## Polar metabolites (HILIC positive mode) in spent culture medium of human lymphoblastoid cell lines from typically developing males

Lymphoblastoid cell lines are B cells from blood, immortalized with Epstein–Barr virus, and are widely used as a renewable source of patient and control cells. Here, lines from typically developing males served as controls in a study of Fragile X syndrome, which results from loss of the FMRP protein encoded by FMR1. The cells were grown in RPMI 1640 medium with 15% fetal bovine serum and extra glutamine, and the medium was collected when the cells were harvested and extracted with methanol for polar metabolites.

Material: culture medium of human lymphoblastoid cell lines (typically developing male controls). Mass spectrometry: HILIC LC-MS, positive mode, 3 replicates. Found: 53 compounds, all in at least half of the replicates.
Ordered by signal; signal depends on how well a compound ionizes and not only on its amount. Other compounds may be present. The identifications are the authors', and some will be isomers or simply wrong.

{"name": "Valine", "detected_in": "3/3"}
{"name": "Creatine", "detected_in": "3/3"}
{"name": "cis-4-Hydroxy-D-proline", "detected_in": "3/3"}
{"name": "Glutamine", "detected_in": "3/3"}
{"name": "Proline", "detected_in": "3/3"}
{"name": "Arginine", "detected_in": "3/3"}
{"name": "Isoleucine", "detected_in": "3/3"}
{"name": "Leucine", "detected_in": "3/3"}
{"name": "Pyridoxine", "detected_in": "3/3"}
{"name": "Carnitine", "detected_in": "3/3"}
{"name": "Phenylalanine", "detected_in": "3/3"}
{"name": "Ornithine", "detected_in": "3/3"}
{"name": "Lysine", "detected_in": "3/3"}
{"name": "Methionine", "detected_in": "3/3"}
{"name": "Nicotinamide", "detected_in": "3/3"}
{"name": "Choline", "detected_in": "3/3"}
{"name": "3-Methylhistidine", "detected_in": "3/3"}
{"name": "Hypotaurine", "detected_in": "3/3"}
{"name": "Tyrosine", "detected_in": "3/3"}
{"name": "Threonine", "detected_in": "3/3"}
{"name": "Homoserine", "detected_in": "3/3"}
{"name": "Alanine", "detected_in": "3/3"}
{"name": "Carnosine", "detected_in": "3/3"}
{"name": "Asparagine", "detected_in": "3/3"}
{"name": "Tryptophan", "detected_in": "3/3"}
{"name": "N-Methylalanine", "detected_in": "3/3"}
{"name": "Citrulline", "detected_in": "3/3"}
{"name": "Cytosine", "detected_in": "3/3"}
{"name": "Serine", "detected_in": "3/3"}
{"name": "Biotin", "detected_in": "3/3"}
{"name": "3-Methyladenine", "detected_in": "3/3"}
{"name": "Guanidoacetic acid", "detected_in": "3/3"}
{"name": "Nicotinic acid", "detected_in": "3/3"}
{"name": "4-Acetamidobutanoic acid", "detected_in": "3/3"}
{"name": "2-Hydroxyphenethylamine", "detected_in": "3/3"}
{"name": "Trigonelline", "detected_in": "3/3"}
{"name": "Pyridoxal", "detected_in": "3/3"}
{"name": "Phosphocholine", "detected_in": "3/3"}
{"name": "N-Acetylneuraminic acid", "detected_in": "3/3"}
{"name": "Taurine", "detected_in": "3/3"}
{"name": "Kynurenine", "detected_in": "3/3"}
{"name": "3-Methylhistamine", "detected_in": "3/3"}
{"name": "3-Methoxytyramine", "detected_in": "3/3"}
{"name": "Galactosamine", "detected_in": "3/3"}
{"name": "Glucosamine", "detected_in": "3/3"}
{"name": "Mannosamine", "detected_in": "3/3"}
{"name": "Thymine", "detected_in": "3/3"}
{"name": "CAR DC5:0", "detected_in": "3/3"}
{"name": "beta-Alanine", "detected_in": "3/3"}
{"name": "Glycine", "detected_in": "3/3"}
{"name": "Hypoxanthine", "detected_in": "3/3"}
{"name": "Cysteinylglycine", "detected_in": "2/3"}
{"name": "S-Adenosylmethionine", "detected_in": "3/3"}

Many of the strongest signals are RPMI 1640 ingredients, such as valine, glutamine, arginine, proline, hydroxyproline, pyridoxine, choline and nicotinamide, so the list mostly reflects the medium and serum after conditioning by the cells, not cellular metabolism alone. Creatine and carnitine probably come largely from the serum. The three replicates come from only two control cell lines, so they are not all independent individuals.